**LOC_Os11g47820 – Glucan endo-1,3-beta-glucosidase, putative, expressed, Oryza sativa**

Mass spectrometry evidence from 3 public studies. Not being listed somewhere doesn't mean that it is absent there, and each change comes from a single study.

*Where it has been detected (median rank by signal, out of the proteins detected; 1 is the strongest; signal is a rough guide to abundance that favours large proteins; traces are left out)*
leaf (Oryza sativa with Magnaporthe oryzae): rank 830 of 2300 (1 study)
shoot (Oryza sativa with Rhizoctonia solani): rank 1600 of 4300 (1 study)
anther: rank 1100 of 1700 (1 study)
shoot: rank 1800 of 4300 (1 study)